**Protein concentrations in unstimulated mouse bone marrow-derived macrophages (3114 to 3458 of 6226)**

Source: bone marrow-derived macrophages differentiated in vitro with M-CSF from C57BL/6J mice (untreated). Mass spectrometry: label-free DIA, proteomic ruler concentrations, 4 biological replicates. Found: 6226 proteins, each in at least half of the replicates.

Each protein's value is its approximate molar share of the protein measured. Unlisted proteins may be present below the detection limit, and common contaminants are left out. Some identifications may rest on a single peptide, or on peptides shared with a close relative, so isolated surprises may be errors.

Symbol,Name,Abundance (ppm),Detected in
Rwdd4,RWD domain-containing protein 4,9,4/4
Slc25a17,Peroxisomal membrane protein PMP34,9,4/4
Ccl6,C-C motif chemokine 6,9,4/4
Arhgap4,Rho GTPase-activating protein 4,9,4/4
Card9,Caspase recruitment domain-containing protein 9,9,4/4
Ovca2,Esterase OVCA2,9,4/4
Vti1a,Vesicle transport through interaction with t-SNAREs homolog 1A,9,4/4
Smad2,Mothers against decapentaplegic homolog 2,9,4/4
Praf2,PRA1 family protein 2,9,4/4
Col1a1,Collagen alpha-1(I) chain,9,4/4
Il16,Pro-interleukin-16,8.9,4/4
Cd38,ADP-ribosyl cyclase/cyclic ADP-ribose hydrolase 1,8.9,4/4
Impa2,Inositol monophosphatase 2,8.9,4/4
Tmem120a,Transmembrane protein 120A,8.9,4/4
Git1,ARF GTPase-activating protein GIT1,8.9,4/4
Uck1,Uridine-cytidine kinase 1,8.9,4/4
Sntb2,Beta-2-syntrophin,8.9,4/4
Adam10,Disintegrin and metalloproteinase domain-containing protein 10,8.9,4/4
Pum3,Pumilio homolog 3,8.8,4/4
Fmr1,Fragile X messenger ribonucleoprotein 1,8.8,4/4
Cog7,Conserved oligomeric Golgi complex subunit 7,8.8,4/4
Higd1a,"HIG1 domain family member 1A, mitochondrial",8.8,4/4
Aaas,Aladin,8.8,4/4
Derl2,Derlin-2,8.8,4/4
Use1,Vesicle transport protein USE1,8.8,4/4
Cops7b,COP9 signalosome complex subunit 7b,8.8,4/4
Surf6,Surfeit locus protein 6,8.8,4/4
C4b,Complement C4-B,8.8,4/4
Erlin1,Erlin-1,8.8,4/4
Rbm7,RNA-binding protein 7,8.8,4/4
Tars2,"Threonine--tRNA ligase, mitochondrial",8.8,4/4
Prrc2c,Protein PRRC2C,8.8,4/4
Cfp,Properdin,8.8,4/4
Nol7,U3 small nucleolar RNA-associated protein NOL7,8.7,4/4
Mrps16,Small ribosomal subunit protein bS16m,8.7,4/4
Dtymk,Thymidylate kinase,8.7,4/4
Vipas39,Spermatogenesis-defective protein 39 homolog,8.7,4/4
Mrpl53,Large ribosomal subunit protein mL53,8.7,4/4
Tln2,Talin-2,8.7,4/4
Cyp4v2,Cytochrome P450 4V2,8.7,4/4
Polr2c,DNA-directed RNA polymerase II subunit RPB3,8.7,4/4
Spg11,Spatacsin,8.7,4/4
Limd1,LIM domain-containing protein 1,8.7,4/4
Rft1,Man(5)GlcNAc(2)-PP-dolichol translocation protein RFT1,8.6,4/4
Saysd1,SAYSvFN domain-containing protein 1,8.6,2/4
Commd1,COMM domain-containing protein 1,8.6,4/4
Aspscr1,Tether containing UBX domain for GLUT4,8.6,4/4
Tmc5,Transmembrane channel-like protein 5,8.6,4/4
Golga3,Golgin subfamily A member 3,8.6,4/4
Ddx18,ATP-dependent RNA helicase DDX18,8.6,4/4
Bst2,Bone marrow stromal antigen 2,8.6,4/4
Usp47,Ubiquitin carboxyl-terminal hydrolase 47,8.6,4/4
Clasp2,CLIP-associating protein 2,8.6,4/4
Arb2a,Cotranscriptional regulator ARB2A,8.6,4/4
Mrpl46,Large ribosomal subunit protein mL46,8.6,4/4
Taco1,Translational activator of cytochrome c oxidase 1,8.6,4/4
Safb2,Scaffold attachment factor B2,8.6,4/4
Plbd1,Phospholipase B-like 1,8.5,4/4
Armc1,Armadillo repeat-containing protein 1,8.5,4/4
Prl7c1,Prolactin-7C1,8.5,4/4
Mrpl48,"39S ribosomal protein L48, mitochondrial",8.5,4/4
Fip1l1,Pre-mRNA 3'-end-processing factor FIP1,8.5,4/4
Mtfr1l,Mitochondrial fission regulator 1-like,8.5,4/4
Rabgap1,Rab GTPase-activating protein 1,8.5,4/4
Csad,Cysteine sulfinic acid decarboxylase,8.5,4/4
Gpaa1,GPI-anchor transamidase component GPAA1,8.5,4/4
Gnl1,Guanine nucleotide-binding protein-like 1,8.5,4/4
Mtmr9,Myotubularin-related protein 9,8.5,4/4
Nup98,Nuclear pore complex protein Nup96,8.5,4/4
Tmem65,Transmembrane protein 65,8.4,4/4
Ptges2,Prostaglandin E synthase 2,8.4,4/4
Irgm2,Immunity-related GTPase family M protein 2,8.4,4/4
Prxl2a,Peroxiredoxin-like 2A,8.4,4/4
Clpx,"ATP-dependent clpX-like chaperone, mitochondrial",8.4,4/4
Mfsd10,Major facilitator superfamily domain-containing protein 10,8.4,4/4
Pcid2,PCI domain-containing protein 2,8.4,4/4
Itgal,Integrin alpha-L,8.4,4/4
Chmp2b,Charged multivesicular body protein 2b,8.4,4/4
Dph7,Diphthine methyltransferase,8.4,4/4
Wdr7,WD repeat-containing protein 7,8.4,4/4
Ube2r2,Ubiquitin-conjugating enzyme E2 R2,8.4,4/4
Rab29,Ras-related protein Rab-7L1,8.4,4/4
Mrps7,Small ribosomal subunit protein uS7m,8.4,4/4
Gosr1,Golgi SNAP receptor complex member 1,8.4,4/4
Mthfr,Methylenetetrahydrofolate reductase (NADPH),8.4,4/4
Slc12a7,Solute carrier family 12 member 7,8.3,4/4
Ano6,Anoctamin-6,8.3,4/4
Rmdn1,Regulator of microtubule dynamics protein 1,8.3,4/4
Fam50a,Protein FAM50A,8.3,4/4
Tmem106b,Transmembrane protein 106B,8.3,4/4
Nip7,60S ribosome subunit biogenesis protein NIP7 homolog,8.3,4/4
Tbc1d9b,TBC1 domain family member 9B,8.3,4/4
Srd5a3,Polyprenal reductase,8.3,4/4
Cog1,Conserved oligomeric Golgi complex subunit 1,8.3,4/4
Ubxn6,UBX domain-containing protein 6,8.3,4/4
Mrpl22,Large ribosomal subunit protein uL22m,8.3,4/4
Rabgef1,Rab5 GDP/GTP exchange factor,8.3,4/4
Fez2,Fasciculation and elongation protein zeta-2,8.3,4/4
Pgap1,GPI inositol-deacylase,8.3,4/4
Fscn1,Fascin,8.2,4/4
Smchd1,Structural maintenance of chromosomes flexible hinge domain-containing protein 1,8.2,4/4
Chrac1,Chromatin accessibility complex protein 1,8.2,4/4
Mccc1,"Methylcrotonoyl-CoA carboxylase subunit alpha, mitochondrial",8.2,4/4
Ddx41,Probable ATP-dependent RNA helicase DDX41,8.2,4/4
Ndufv3,Complex I-9kD,8.2,4/4
Jagn1,Protein jagunal homolog 1,8.2,4/4
Peds1,Plasmanylethanolamine desaturase 1,8.2,4/4
Kif3b,Kinesin-like protein KIF3B,8.2,4/4
Atp8b4,Phospholipid-transporting ATPase,8.2,4/4
Cnot1,CCR4-NOT transcription complex subunit 1,8.2,4/4
Scamp4,Secretory carrier-associated membrane protein 4,8.2,4/4
Nup133,Nuclear pore complex protein Nup133,8.2,4/4
Sppl2a,Signal peptide peptidase-like 2A,8.2,4/4
Ppm1b,Protein-serine/threonine phosphatase,8.2,4/4
Mrps28,Small ribosomal subunit protein bS1m,8.1,4/4
Fhip2a,FHF complex subunit HOOK interacting protein 2A,8.1,4/4
Gid8,Glucose-induced degradation protein 8 homolog,8.1,4/4
Hectd3,E3 ubiquitin-protein ligase HECTD3,8.1,4/4
Trafd1,TRAF-type zinc finger domain-containing protein 1,8.1,4/4
Chd1,Chromodomain-helicase-DNA-binding protein 1,8.1,4/4
Lsm1,U6 snRNA-associated Sm-like protein LSm1,8.1,3/4
Dnajc2,DnaJ homolog subfamily C member 2,8.1,4/4
Kif2a,Kinesin-like protein KIF2A,8.1,4/4
Clpp,"ATP-dependent Clp protease proteolytic subunit, mitochondrial",8.1,4/4
Sra1,Steroid receptor RNA activator 1,8,4/4
Rcsd1,CapZ-interacting protein,8,4/4
Cyb561d2,Transmembrane reductase CYB561D2,8,3/4
Dlgap4,Disks large-associated protein 4,8,4/4
Bcl2l13,Bcl-2-like protein 13,8,4/4
Rbm12,RNA-binding protein 12,8,4/4
Spns1,Protein spinster homolog 1,8,4/4
Mtco1,Cytochrome c oxidase subunit 1,8,4/4
Rab20,Ras-related protein Rab-20,8,4/4
Fcgr2b,"Fc receptor, IgG, low affinity IIb",7.9,4/4
Strip1,Striatin-interacting protein 1,7.9,4/4
Snrnp27,U4/U6.U5 small nuclear ribonucleoprotein 27 kDa protein,7.9,4/4
Mitf,Microphthalmia-associated transcription factor,7.9,4/4
Gss,Glutathione synthetase,7.9,4/4
Gga3,ADP-ribosylation factor-binding protein GGA3,7.9,4/4
Cyth1,Cytohesin-1,7.9,4/4
Dhcr7,7-dehydrocholesterol reductase,7.9,4/4
Lig1,DNA ligase 1,7.9,4/4
Slc25a45,Solute carrier family 25 member 45,7.9,4/4
Cfap20,Cilia- and flagella-associated protein 20,7.9,4/4
Gatad2a,Transcriptional repressor p66 alpha,7.9,4/4
Cep170,Centrosomal protein of 170 kDa,7.9,4/4
Cstf1,Cleavage stimulation factor subunit 1,7.9,4/4
Gfm1,"Elongation factor G, mitochondrial",7.9,4/4
Serhl,Serine hydrolase-like protein,7.9,4/4
Srrm1,Serine/arginine repetitive matrix protein 1,7.9,4/4
Wdr37,WD repeat-containing protein 37,7.8,4/4
Cdk9,Cyclin-dependent kinase 9,7.8,4/4
Q9CRC3,UPF0235 protein C15orf40 homolog,7.8,4/4
Q8K039,Uncharacterized protein KIAA1143 homolog,7.8,4/4
Plcb3,"1-phosphatidylinositol 4,5-bisphosphate phosphodiesterase beta-3",7.8,4/4
Vps33b,Vacuolar protein sorting-associated protein 33B,7.8,4/4
Lsm14a,Protein LSM14 homolog A,7.8,4/4
Spart,Spartin,7.8,4/4
Acbd5,Acyl-CoA-binding domain-containing protein 5,7.8,4/4
Slc29a3,Equilibrative nucleoside transporter 3,7.8,4/4
Cpsf7,Cleavage and polyadenylation specificity factor subunit 7,7.8,4/4
5730455P16Rik,Protein Njmu-R1,7.8,4/4
Guk1,Guanylate kinase,7.8,4/4
Mrpl14,Large ribosomal subunit protein uL14m,7.7,4/4
Eefsec,Selenocysteine-specific elongation factor,7.7,4/4
Polr2a,DNA-directed RNA polymerase II subunit RPB1,7.7,4/4
Bag3,BAG family molecular chaperone regulator 3,7.7,4/4
Snapc4,snRNA-activating protein complex subunit 4,7.7,4/4
Oga,Protein O-GlcNAcase,7.7,4/4
0610012G03Rik,RIKEN cDNA 0610012G03 gene,7.7,4/4
Ldhb,L-lactate dehydrogenase B chain,7.7,4/4
Gapdhs,"Glyceraldehyde-3-phosphate dehydrogenase, testis-specific",7.7,4/4
Tmed3,Transmembrane emp24 domain-containing protein 3,7.7,4/4
Dap3,Small ribosomal subunit protein mS29,7.7,4/4
Papola,Poly(A) polymerase alpha,7.7,4/4
Prpf38b,Pre-mRNA-splicing factor 38B,7.7,4/4
Sdf2,Stromal cell-derived factor 2,7.7,4/4
Mfap1a/Mfap1b,Microfibrillar-associated protein 1A,7.7,4/4
Rdh13,Retinol dehydrogenase 13,7.6,4/4
Clec4d,C-type lectin domain family 4 member D,7.6,4/4
Safb,Scaffold attachment factor B1,7.6,4/4
Mtss1,Protein MTSS 1,7.6,4/4
Gatad2b,Transcriptional repressor p66-beta,7.6,4/4
Plscr3,Phospholipid scramblase 3,7.6,4/4
Usp12,Ubiquitin carboxyl-terminal hydrolase 12,7.6,4/4
Bloc1s3,Biogenesis of lysosome-related organelles complex 1 subunit 3,7.6,4/4
Tp53rkb,EKC/KEOPS complex subunit Tp53rkb,7.6,4/4
Timm17a,Mitochondrial import inner membrane translocase subunit Tim17-A,7.6,4/4
Mrps33,Small ribosomal subunit protein mS33,7.6,4/4
Ago1,Protein argonaute-1,7.6,4/4
Rbbp9,Serine hydrolase RBBP9,7.6,4/4
Bri3,Membrane protein BRI3,7.6,4/4
Actn3,Alpha-actinin-3,7.5,4/4
Psme3ip1,PSME3-interacting protein,7.5,4/4
Wdr45b,WD repeat domain phosphoinositide-interacting protein 3,7.5,4/4
Mafg,Transcription factor MafG,7.5,4/4
Pdk3,"[Pyruvate dehydrogenase (acetyl-transferring)] kinase isozyme 3, mitochondrial",7.5,4/4
Tdrd7,Tudor domain-containing protein 7,7.5,4/4
Gnl3,Guanine nucleotide-binding protein-like 3,7.5,4/4
Nifk,MKI67 FHA domain-interacting nucleolar phosphoprotein,7.5,4/4
Ormdl3,ORM1-like protein 3,7.5,4/4
Becn1,Beclin-1,7.5,4/4
Cpsf2,Cleavage and polyadenylation specificity factor subunit 2,7.5,4/4
Stambp,STAM-binding protein,7.5,4/4
Diaph2,Protein diaphanous homolog 2,7.5,4/4
Smarcb1,SWI/SNF-related matrix-associated actin-dependent regulator of chromatin subfamily B member 1,7.5,4/4
Dmac1,Distal membrane-arm assembly complex protein 1,7.5,4/4
Tsc22d4,TSC22 domain family protein 4,7.4,4/4
Dnajc10,DnaJ homolog subfamily C member 10,7.4,4/4
Cog8,Conserved oligomeric Golgi complex subunit 8,7.4,4/4
Flvcr1,Choline/ethanolamine transporter FLVCR1,7.4,4/4
Efl1,Elongation factor-like GTPase 1,7.4,4/4
Ly6e,Lymphocyte antigen 6E,7.4,4/4
Eif2b2,Translation initiation factor eIF2B subunit beta,7.4,4/4
Trim80,Tripartite motif-containing 80,7.4,4/4
Chlsn,Cholesin,7.4,4/4
Cdk14,Cyclin-dependent kinase 14,7.4,4/4
Ncoa5,Nuclear receptor coactivator 5,7.4,4/4
Jak1,Tyrosine-protein kinase,7.4,4/4
Naaa,N-acylethanolamine-hydrolyzing acid amidase,7.3,4/4
Agpat5,1-acyl-sn-glycerol-3-phosphate acyltransferase epsilon,7.3,4/4
Trim12c,Tripartite motif-containing 12C,7.3,4/4
Wipf2,WAS/WASL-interacting protein family member 2,7.3,3/4
Mrps9,Small ribosomal subunit protein uS9m,7.3,4/4
Spi1,Transcription factor PU.1,7.3,4/4
Pam16,Mitochondrial import inner membrane translocase subunit TIM16,7.3,4/4
C9orf72,Guanine nucleotide exchange factor C9orf72 homolog,7.3,4/4
Taf9,Transcription initiation factor TFIID subunit 9,7.3,4/4
Fhod1,FH1/FH2 domain-containing protein 1,7.3,4/4
Cdc42bpb,Serine/threonine-protein kinase MRCK beta,7.3,4/4
Mrpl18,Large ribosomal subunit protein uL18m,7.2,4/4
Slc28a2,Sodium/nucleoside cotransporter 2,7.2,4/4
Ube4b,Ubiquitin conjugation factor E4 B,7.2,4/4
Sec24a,Protein transport protein Sec24A,7.2,4/4
Cpsf1,Cleavage and polyadenylation specificity factor subunit 1,7.2,4/4
Stam,Signal transducing adapter molecule 1,7.2,4/4
Exosc3,Exosome complex component RRP40,7.2,4/4
Faf1,FAS-associated factor 1,7.2,4/4
Mknk1,MAP kinase-interacting serine/threonine-protein kinase 1,7.2,4/4
Lsm5,U6 snRNA-associated Sm-like protein LSm5,7.2,4/4
Nup160,Nuclear pore complex protein Nup160,7.2,4/4
Fam98c,"Family with sequence similarity 98, member C",7.2,4/4
Eif4e2,Eukaryotic translation initiation factor 4E type 2,7.2,4/4
Fam107b,Protein FAM107B,7.2,4/4
Lnpk,Endoplasmic reticulum junction formation protein lunapark,7.2,4/4
Gadd45gip1,Large ribosomal subunit protein mL64,7.1,4/4
Ikbke,Inhibitor of nuclear factor kappa-B kinase subunit epsilon,7.1,4/4
Dnmt1,DNA (cytosine-5)-methyltransferase 1,7.1,4/4
Exosc5,Exosome complex component RRP46,7.1,4/4
Clec4a1,"C-type lectin domain family 4, member a1",7.1,4/4
Vps50,Syndetin,7.1,4/4
Ermp1,Endoplasmic reticulum metallopeptidase 1,7.1,4/4
Pdp1,"[Pyruvate dehydrogenase [acetyl-transferring]]-phosphatase 1, mitochondrial",7.1,4/4
Atg4b,Cysteine protease,7.1,4/4
Nup58,Nucleoporin p58/p45,7.1,4/4
Fuca2,Plasma alpha-L-fucosidase,7.1,4/4
Elp1,Elongator complex protein 1,7.1,4/4
Cdkn2aip,CDKN2A-interacting protein,7.1,4/4
Ciao2a,Cytosolic iron-sulfur assembly component 2A,7.1,4/4
Kdm1a,Lysine-specific histone demethylase 1A,7.1,4/4
Gm21985,Predicted gene 21985,7,4/4
Chchd6,MICOS complex subunit Mic25,7,4/4
Nosip,Nitric oxide synthase-interacting protein,7,4/4
Ccny,Cyclin-Y,7,4/4
Tax1bp3,Tax1-binding protein 3,7,4/4
Micu2,"Calcium uptake protein 2, mitochondrial",7,4/4
Tubb3,Tubulin beta-3 chain,7,4/4
Chid1,Chitinase domain-containing protein 1,7,4/4
Cmc2,COX assembly mitochondrial protein 2 homolog,7,4/4
Nubp1,Cytosolic Fe-S cluster assembly factor NUBP1,7,4/4
Gopc,Golgi-associated PDZ and coiled-coil motif-containing protein,7,4/4
Mrps22,Small ribosomal subunit protein mS22,6.9,4/4
Mrpl10,Large ribosomal subunit protein uL10m,6.9,4/4
Serpine1,Plasminogen activator inhibitor 1,6.9,4/4
Rgs19,Regulator of G-protein signaling 19,6.9,4/4
Cnep1r1,Nuclear envelope phosphatase-regulatory subunit 1,6.9,4/4
Pecr,Peroxisomal trans-2-enoyl-CoA reductase,6.9,3/4
Dis3,Exosome complex exonuclease RRP44,6.9,4/4
Dnajc9,DnaJ homolog subfamily C member 9,6.9,4/4
Rbm42,RNA-binding protein 42,6.9,4/4
Aagab,Alpha- and gamma-adaptin-binding protein p34,6.9,4/4
Parl,"Presenilin-associated rhomboid-like protein, mitochondrial",6.9,4/4
Cox20,"Cytochrome c oxidase assembly protein COX20, mitochondrial",6.8,4/4
Mrps27,Small ribosomal subunit protein mS27,6.8,4/4
Abcf3,ATP-binding cassette sub-family F member 3,6.8,4/4
Akt2,RAC-beta serine/threonine-protein kinase,6.8,4/4
Dnajb6,DnaJ homolog subfamily B member 6,6.8,4/4
Kdm2b,Lysine-specific demethylase 2B,6.8,4/4
Mrpl45,Large ribosomal subunit protein mL45,6.8,4/4
Mapkap1,Target of rapamycin complex 2 subunit MAPKAP1,6.8,4/4
Tmem123,Porimin,6.8,4/4
Ctdp1,RNA polymerase II subunit A C-terminal domain phosphatase,6.8,4/4
Rpf2,Ribosome production factor 2 homolog,6.8,4/4
D17h6s53e,Uncharacterized protein C6orf47 homolog,6.8,4/4
Wwp1,NEDD4-like E3 ubiquitin-protein ligase WWP1,6.8,4/4
Yme1l1,ATP-dependent zinc metalloprotease YME1L1,6.8,4/4
Cog4,Conserved oligomeric Golgi complex subunit 4,6.8,4/4
Arrdc1,Arrestin domain-containing protein 1,6.8,4/4
Plg,Plasminogen,6.8,4/4
Exosc9,Exosome complex component RRP45,6.8,4/4
Adi1,Acireductone dioxygenase,6.7,4/4
Ppig,Peptidyl-prolyl cis-trans isomerase G,6.7,4/4
Bnip3l,BCL2/adenovirus E1B 19 kDa protein-interacting protein 3-like,6.7,4/4
Tarbp2,RISC-loading complex subunit TARBP2,6.7,4/4
Bola1,BolA-like protein 1,6.7,4/4
Thoc2,THO complex subunit 2,6.7,4/4
Stxbp1,Syntaxin-binding protein 1,6.7,4/4
Acp5,Tartrate-resistant acid phosphatase type 5,6.7,4/4
Rhot1,Mitochondrial Rho GTPase 1,6.7,4/4
H3-5/H3-3a,Histone H3.3C,6.7,4/4
Agfg2,Arf-GAP domain and FG repeat-containing protein 2,6.7,4/4
Exoc6b,Exocyst complex component 6B,6.7,4/4
Cog5,Conserved oligomeric Golgi complex subunit 5,6.7,4/4
Ahnak2,AHNAK nucleoprotein 2,6.7,4/4
Ccdc6,Coiled-coil domain-containing protein 6,6.7,4/4
Arsk,Arylsulfatase K,6.7,4/4
Mcmbp,Mini-chromosome maintenance complex-binding protein,6.7,4/4
Rpia,Ribose-5-phosphate isomerase,6.7,4/4
Exosc1,Exosome complex component CSL4,6.7,4/4
Txnl4a,Thioredoxin-like protein 4A,6.7,4/4
Adam9,Disintegrin and metalloproteinase domain-containing protein 9,6.6,4/4
Tmem9b,Transmembrane protein 9B,6.6,4/4
Stx3,Syntaxin-3,6.6,4/4
Trim30d,Tripartite motif-containing 30D,6.6,4/4
Acsf2,"Medium-chain acyl-CoA ligase ACSF2, mitochondrial",6.6,4/4
Ppil3,Peptidyl-prolyl cis-trans isomerase-like 3,6.6,4/4
Bri3bp,BRI3-binding protein,6.6,4/4
Camk2g,Calcium/calmodulin-dependent protein kinase type II subunit gamma,6.6,4/4
Creld1,Protein disulfide isomerase Creld1,6.6,4/4
Hectd1,HECT-type E3 ubiquitin transferase,6.6,4/4
Micu1,"Calcium uptake protein 1, mitochondrial",6.6,4/4
Usp19,Ubiquitin carboxyl-terminal hydrolase 19,6.6,4/4
Erbin,Erbin,6.6,4/4
Rfc4,Replication factor C subunit 4,6.5,4/4
Ciao2b,Cytosolic iron-sulfur assembly component 2B,6.5,3/4
Bnip1,Vesicle transport protein SEC20,6.5,4/4
2410004B18Rik,UPF0690 protein C1orf52 homolog,6.5,4/4
Raph1,Ras association (RalGDS/AF-6) and pleckstrin homology domains 1,6.5,4/4
Adar,Double-stranded RNA-specific adenosine deaminase,6.5,4/4
Pisd,"Phosphatidylserine decarboxylase proenzyme, mitochondrial",6.5,4/4
Ptgs1,Prostaglandin G/H synthase 1,6.5,4/4
Abhd10,"Palmitoyl-protein thioesterase ABHD10, mitochondrial",6.5,4/4
Nup43,Nucleoporin Nup43,6.5,4/4
Rock2,Rho-associated protein kinase 2,6.5,4/4
Fn3krp,Ketosamine-3-kinase,6.5,4/4